**Pseudomonas putida PP_0870 (Glycine betaine/carnitine/choline ABC transporter, periplasmic binding protein, putative)**

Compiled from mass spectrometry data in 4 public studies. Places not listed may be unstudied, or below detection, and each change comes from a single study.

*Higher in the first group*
L-malate added to D-alanine vs D-alanine alone, in engineered Pseudomonas putida KT2440 strain grown in M9 minimal medium: 4-fold (n=3)
p-coumarate added to D-alanine and L-malate vs D-alanine and L-malate alone, in engineered Pseudomonas putida KT2440 strain grown in M9 minimal medium: 3.3-fold (n=3)

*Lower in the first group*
fleQ deletion vs parent strain, in engineered Pseudomonas putida KT2440 strain 2162 cells: 3-fold (n=4)
gacA deletion vs parent strain, in engineered Pseudomonas putida KT2440 strain 2162 cells: 3.9-fold (n=4)
24 h vs 8 h in deepwell plates, in Pseudomonas putida KT2440 engineered strain 2595: 2.1-fold (n=3)
48 h vs 8 h in deepwell plates, in Pseudomonas putida KT2440 engineered strain 2595: 2-fold (n=3)
CRISPRi PP_0812+PP_0813+PP_4189 vs control strain, in Pseudomonas putida KT2440 CRISPRi strains engineered for isoprenol production: 2-fold (n=3)
CRISPRi PP_0812+PP_0813 vs control strain, in Pseudomonas putida KT2440 CRISPRi strains engineered for isoprenol production: 1.6-fold (n=3)